**Gallus gallus TAF5 TATA-box binding protein associated factor 5**

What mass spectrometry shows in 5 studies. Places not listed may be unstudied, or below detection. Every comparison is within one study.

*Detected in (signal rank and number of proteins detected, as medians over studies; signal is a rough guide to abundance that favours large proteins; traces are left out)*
DT40 cells | #1800 of 5100 (2 studies, 1500 to 2100)
chondrogenic micromass culture | #3000 of 5900 (1 study)
bursa of Fabricius (Gallus gallus with Reticuloendotheliosis virus) | #3200 of 5600 (1 study)

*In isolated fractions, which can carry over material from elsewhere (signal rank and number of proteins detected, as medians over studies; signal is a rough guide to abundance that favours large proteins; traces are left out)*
DT40 cells, chromatin | #1000 of 4200 (1 study)

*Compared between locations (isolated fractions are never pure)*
migrasomes (collagen) vs cell body, in Gallus gallus embryo cells: 1.6-fold lower (n=3)
migrasomes (trypsin) vs cell body, in Gallus gallus embryo cells: 1.5-fold lower (n=2)